Proteins in the cell-free culture pellet of Apilactobacillus kunkeei strain A0901

Apilactobacillus kunkeei is a lactic acid bacterium from the honeybee crop that releases membrane vesicles and protein particles into its surroundings. Strain A0901 was grown in fructose-supplemented MRS medium to exponential phase. Cells were removed by centrifugation and 0.45 µm filtration, and the material still in the supernatant was collected by ultracentrifugation. The resulting pellet contains both membrane vesicles and proteinaceous extracellular particles.

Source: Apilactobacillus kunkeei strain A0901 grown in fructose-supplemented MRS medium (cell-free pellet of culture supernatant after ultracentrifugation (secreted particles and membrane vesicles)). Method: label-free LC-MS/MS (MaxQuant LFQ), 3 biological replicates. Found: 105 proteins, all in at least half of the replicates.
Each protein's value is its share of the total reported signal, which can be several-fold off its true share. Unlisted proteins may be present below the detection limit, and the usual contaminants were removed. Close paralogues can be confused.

gene or accession,protein,amount (%),found in
A0901_05380,Glucosyltransferase-SI,24,3/3
A0901_13270,hypothetical protein,17,3/3
A0901_13020,hypothetical protein,12,3/3
A0901_13950,hypothetical protein,7.8,3/3
A0901_02420,hypothetical protein,7.3,3/3
A0901_13360,hypothetical protein,5.3,3/3
A0901_01980,hypothetical protein,3.7,3/3
A0901_00090,hypothetical protein,2.4,3/3
A0901_13820,hypothetical protein,2.3,3/3
A0901_00990,hypothetical protein,1.9,3/3
A0901_01650,hypothetical protein,1.8,3/3
A0901_14550,hypothetical protein,1.7,3/3
A0901_02320,hypothetical protein,1.2,3/3
A0901_09330,hypothetical protein,1.2,3/3
A0901_04310,hypothetical protein,0.97,3/3
A0901_15390,hypothetical protein,0.94,3/3
A0901_01050,hypothetical protein,0.83,3/3
A0901_02230,hypothetical protein,0.74,3/3
A0901_14330,hypothetical protein,0.63,3/3
A0901_13810,hypothetical protein,0.52,3/3
A0901_15040,hypothetical protein,0.43,3/3
A0901_14190,D-alanyl-D-alanine carboxypeptidase DacA,0.35,3/3
A0901_11680,hypothetical protein,0.33,3/3
A0901_06660,Pseudomonalisin,0.26,3/3
A0901_00740,hypothetical protein,0.26,3/3
A0901_13090,hypothetical protein,0.22,3/3
A0901_11670,hypothetical protein,0.22,3/3
A0901_05090,hypothetical protein,0.21,3/3
A0901_13750,Oligopeptide-binding protein OppA,0.19,3/3
A0901_08420,hypothetical protein,0.18,3/3
A0901_13970,hypothetical protein,0.18,3/3
A0901_09500,Elongation factor Tu,0.15,3/3
A0901_02250,hypothetical protein,0.15,3/3
A0901_02220,hypothetical protein,0.12,3/3
A0901_00370,hypothetical protein,0.12,3/3
A0901_03460,Polyisoprenyl-teichoic acid--peptidoglycan teichoic acid transferase TagU,0.12,3/3
A0901_15050,hypothetical protein,0.11,3/3
A0901_02430,hypothetical protein,0.11,3/3
A0901_13160,hypothetical protein,0.11,3/3
A0901_11210,50S ribosomal protein L2,0.099,3/3
A0901_11170,50S ribosomal protein L16,0.088,3/3
A0901_04100,Glyceraldehyde-3-phosphate dehydrogenase 1,0.083,3/3
A0901_04130,Enolase 2,0.074,3/3
A0901_05790,30S ribosomal protein S4,0.073,3/3
A0901_10910,30S ribosomal protein S9,0.072,3/3
A0901_04500,hypothetical protein,0.07,3/3
A0901_05320,hypothetical protein,0.06,3/3
A0901_11230,50S ribosomal protein L4,0.058,3/3
A0901_03650,50S ribosomal protein L10,0.058,3/3
A0901_07480,Penicillin-binding protein 1A,0.057,3/3
A0901_01610,hypothetical protein,0.055,3/3
A0901_06830,Foldase protein PrsA,0.052,3/3
A0901_04580,hypothetical protein,0.051,3/3
A0901_10410,Lipoteichoic acid synthase 1,0.049,3/3
A0901_04490,hypothetical protein,0.048,3/3
A0901_13300,Oligopeptide-binding protein OppA,0.048,3/3
A0901_03630,50S ribosomal protein L11,0.046,2/3
A0901_02600,D-alanyl-D-alanine carboxypeptidase DacA,0.04,3/3
A0901_09960,Penicillin-binding protein 2B,0.039,3/3
A0901_04700,hypothetical protein,0.038,3/3
A0901_08250,Endolytic murein transglycosylase,0.037,3/3
A0901_11180,30S ribosomal protein S3,0.035,3/3
A0901_07630,50S ribosomal protein L19,0.035,3/3
A0901_11120,50S ribosomal protein L5,0.032,3/3
A0901_11280,30S ribosomal protein S12,0.032,3/3
A0901_01430,hypothetical protein,0.03,3/3
A0901_12000,hypothetical protein,0.03,3/3
A0901_07030,50S ribosomal protein L20,0.029,2/3
A0901_11250,30S ribosomal protein S10,0.026,3/3
A0901_02260,hypothetical protein,0.025,3/3
A0901_04730,hypothetical protein,0.025,3/3
A0901_14840,hypothetical protein,0.024,2/3
A0901_02240,hypothetical protein,0.023,3/3
A0901_05070,hypothetical protein,0.023,3/3
A0901_09590,putative protein YlbL,0.019,3/3
A0901_05570,ATP synthase subunit alpha,0.019,3/3
A0901_05150,hypothetical protein,0.019,3/3
A0901_13760,Dipeptide-binding protein DppE,0.018,3/3
A0901_03640,50S ribosomal protein L1,0.017,3/3
A0901_11770,Dipeptide-binding protein DppE,0.015,3/3
A0901_11300,DNA-directed RNA polymerase subunit beta,0.015,3/3
A0901_02670,hypothetical protein,0.014,3/3
A0901_05080,hypothetical protein,0.013,3/3
A0901_05590,ATP synthase subunit beta,0.013,3/3
A0901_11240,50S ribosomal protein L3,0.013,3/3
A0901_05160,hypothetical protein,0.011,2/3
A0901_11140,50S ribosomal protein L14,0.011,2/3
A0901_01280,hypothetical protein,0.01,3/3
A0901_10840,hypothetical protein,0.01,3/3
A0901_15410,Signal peptidase IB,0.01,3/3
A0901_15080,hypothetical protein,0.01,3/3
A0901_03060,ATP-dependent RNA helicase CshA,0.009,2/3
A0901_10970,50S ribosomal protein L17,0.0078,2/3
A0901_15180,Dipeptide-binding protein DppE,0.0077,3/3
A0901_01920,hypothetical protein,0.0067,2/3
A0901_05550,ATP synthase subunit b,0.0053,2/3
A0901_07240,hypothetical protein,0.005,3/3
A0901_00750,"Putative L,D-transpeptidase YciB",0.005,3/3
A0901_05050,hypothetical protein,0.0047,3/3
A0901_06710,Asparagine synthetase [glutamine-hydrolyzing] 1,0.0047,3/3
A0901_06800,Penicillin-binding protein 1F,0.0047,2/3
A0901_05970,hypothetical protein,0.0034,3/3
A0901_14710,Membrane-bound lytic murein transglycosylase F,0.0029,2/3
A0901_13510,Polyisoprenyl-teichoic acid--peptidoglycan teichoic acid transferase TagU,0.0017,2/3
A0901_01400,hypothetical protein,0.0012,2/3

A glucosyltransferase of the GH70 family, which builds α-glucan polymers such as dextran, is the most abundant protein. Most of the other top proteins are unannotated. Cell-wall enzymes such as D-alanyl-D-alanine carboxypeptidase and penicillin-binding protein 1A also appear, and cytoplasmic proteins such as elongation factor Tu, glycolytic enzymes and ribosomal proteins are present at low levels; these may come from a small fraction of lysed cells.